== sptbn2, Spectrin beta chain, Danio rerio ==

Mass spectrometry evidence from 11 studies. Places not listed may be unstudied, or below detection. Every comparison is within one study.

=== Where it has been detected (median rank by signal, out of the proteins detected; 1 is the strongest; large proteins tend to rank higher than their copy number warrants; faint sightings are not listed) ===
eye; #120 of 2700 (1 study)
sperm; #410 of 4700 (1 study)
PAC2 cells; #600 of 6400 (1 study)
liver; #670 of 5200 (1 study)
testis; #330 of 1100 (1 study)
telencephalon; #310 of 700 (1 study)
tectum and habenula; #380 of 720 (1 study)
larval trunk; #1200 of 5700 (1 study)
embryo; #1500 of 2700 (2 studies, 560 to 2500)
atrium; #3300 of 5300 (1 study)

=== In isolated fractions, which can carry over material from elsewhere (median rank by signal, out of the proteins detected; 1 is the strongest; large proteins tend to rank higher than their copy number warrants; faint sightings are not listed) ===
lens, nucleus; #89 of 1500 (1 study)
lens, cortex; #160 of 1600 (1 study)
retina photoreceptors, outer segments; #240 of 1000 (1 study)

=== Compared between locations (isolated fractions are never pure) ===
lens nucleus vs lens cortex [lens of adult wild-type AB zebrafish]: 2.3x higher (n=3)